## Interaction partners of Strep-tagged MIA40 in human HEK293 Flp-In T-REx cells

MIA40 (gene CHCHD4) is the oxidoreductase of the mitochondrial intermembrane space disulfide relay. It imports small cysteine-rich proteins by forming transient disulfide bonds with them, and the sulfhydryl oxidase ALR (GFER) then reoxidizes it. Strep-tagged MIA40 was overexpressed in HEK293 Flp-In T-REx cells grown on glucose and purified under native conditions. The purifications were compared with those from mock cells that express no bait, and two sample series were combined.

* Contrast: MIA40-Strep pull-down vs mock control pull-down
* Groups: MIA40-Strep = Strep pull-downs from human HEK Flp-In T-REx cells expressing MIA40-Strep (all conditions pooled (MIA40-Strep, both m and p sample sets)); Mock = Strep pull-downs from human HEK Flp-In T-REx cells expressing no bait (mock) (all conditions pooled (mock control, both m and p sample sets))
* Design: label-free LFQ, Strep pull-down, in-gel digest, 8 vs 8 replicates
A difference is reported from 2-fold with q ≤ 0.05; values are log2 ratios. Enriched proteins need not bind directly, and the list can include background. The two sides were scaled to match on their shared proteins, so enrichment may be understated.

Of 602 proteins tested, 55 were enriched.

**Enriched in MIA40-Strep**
* AIFM1, Apoptosis-inducing factor 1, mitochondrial; +5.7, q=9e-11
* DDX20, Probable ATP-dependent RNA helicase DDX20; +5.5, q=2e-08
* NDUFA8, NADH dehydrogenase [ubiquinone] 1 alpha subcomplex subunit 8; +5.1, q=1e-08
* PSMC3, 26S proteasome regulatory subunit 6A; +3.8, q=4e-08
* PAK4, Serine/threonine-protein kinase PAK 4; +3.0, q=2e-08
* PSMC4, 26S proteasome regulatory subunit 6B; +2.7, q=1e-08
* PGAM5, Serine/threonine-protein phosphatase PGAM5, mitochondrial; +2.5, q=5e-08
* C1QBP, Complement component 1 Q subcomponent-binding protein, mitochondrial; +2.4, q=3e-10
* PSMC6, 26S proteasome regulatory subunit 10B; +1.9, q=0.0003
* LRRC47, Leucine-rich repeat-containing protein 47; +1.9, q=9e-11
* PSMC1, 26S proteasome regulatory subunit 4; +1.8, q=1e-08
* PSMC2, 26S proteasome regulatory subunit 7; +1.7, q=5e-09
* SNRPD3, Small nuclear ribonucleoprotein Sm D3; +1.7, q=4e-05
* HNRNPDL, Heterogeneous nuclear ribonucleoprotein D-like; +1.6, q=1e-08
* CDC37, Hsp90 co-chaperone Cdc37; +1.6, q=2e-07
* FUBP3, Far upstream element-binding protein 3; +1.6, q=4e-06
* HNRNPA0, Heterogeneous nuclear ribonucleoprotein A0; +1.4, q=2e-06
* IARS1, Isoleucine--tRNA ligase, cytoplasmic; +1.4, q=0.02
* IMMT, MICOS complex subunit MIC60; +1.3, q=1e-06
* PSMC5, 26S proteasome regulatory subunit 8; +1.3, q=2e-07
* HNRNPK, Heterogeneous nuclear ribonucleoprotein K; +1.2, q=1e-08
* ACADM, Medium-chain specific acyl-CoA dehydrogenase, mitochondrial; +1.2, q=7e-08
* DHX15, ATP-dependent RNA helicase DHX15; +1.1, q=0.008
* AFG3L2, Mitochondrial inner membrane m-AAA protease component AFG3L2; +1.1, q=0.0003
* MYBBP1A, Myb-binding protein 1A; +1.1, q=0.03
* HNRNPD, Heterogeneous nuclear ribonucleoprotein D0; +1.0, q=1e-06

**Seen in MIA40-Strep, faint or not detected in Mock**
* CHCHD4, Mitochondrial intermembrane space import and assembly protein 40; 8/8 replicates
* MIX23, Protein MIX23; 8/8 replicates
* NDUFB10, NADH dehydrogenase [ubiquinone] 1 beta subcomplex subunit 10; 8/8 replicates
* MED29, Mediator of RNA polymerase II transcription subunit 29; 8/8 replicates
* COA7, Cytochrome c oxidase assembly factor 7; 8/8 replicates
* TOR1AIP1, Torsin-1A-interacting protein 1; 8/8 replicates
* CHCHD2/CHCHD2P9, Coiled-coil-helix-coiled-coil-helix domain-containing protein 2; 8/8 replicates
* SMN1, Survival motor neuron protein; 8/8 replicates
* TIMM13, Mitochondrial import inner membrane translocase subunit Tim13; 8/8 replicates
* TIMM10, Mitochondrial import inner membrane translocase subunit Tim10; 8/8 replicates
* TIMM8B, Mitochondrial import inner membrane translocase subunit Tim8 B; 8/8 replicates
* GFER, FAD-linked sulfhydryl oxidase ALR; 8/8 replicates
* HBS1L, HBS1-like protein; 8/8 replicates
* MICU1, Calcium uptake protein 1, mitochondrial; 8/8 replicates
* NDUFS5, NADH dehydrogenase [ubiquinone] iron-sulfur protein 5; 8/8 replicates
* DNM2, Dynamin-2; 8/8 replicates
* GEMIN8, Gem-associated protein 8; 8/8 replicates
* SSNA1, Microtubule nucleation factor SSNA1; 8/8 replicates
* COX6B1, Cytochrome c oxidase subunit 6B1; 8/8 replicates
* AK2, Adenylate kinase 2, mitochondrial; 8/8 replicates
* CHCHD6, MICOS complex subunit MIC25; 8/8 replicates
* FAM136A, Protein FAM136A; 7/8 replicates
* FAM120A, Constitutive coactivator of PPAR-gamma-like protein 1; 8/8 replicates
* LINC02693, Putative uncharacterized protein LINC02693; 7/8 replicates
* OXSR1, Serine/threonine-protein kinase OSR1; 8/8 replicates
* CCDC127, Coiled-coil domain-containing protein 127; 8/8 replicates
* GPD1L, Glycerol-3-phosphate dehydrogenase 1-like protein; 8/8 replicates
* MICU2, Calcium uptake protein 2, mitochondrial; 8/8 replicates
* GEMIN6, Gem-associated protein 6; 7/8 replicates

The enriched proteins include the core of the disulfide relay: the MIA40 partner AIFM1, the oxidase GFER, and typical cysteine-motif substrates such as the small TIM chaperones TIMM8B, TIMM10 and TIMM13, CHCHD2, the MICOS subunit CHCHD6, COA7, MIX23 and the complex I subunits NDUFA8 and NDUFB10. Cytosolic proteins are also enriched, notably components of the SMN complex (SMN1, DDX20, GEMIN6) and the 26S proteasome ATPases. These may reflect contacts of the overexpressed bait before it is imported into mitochondria.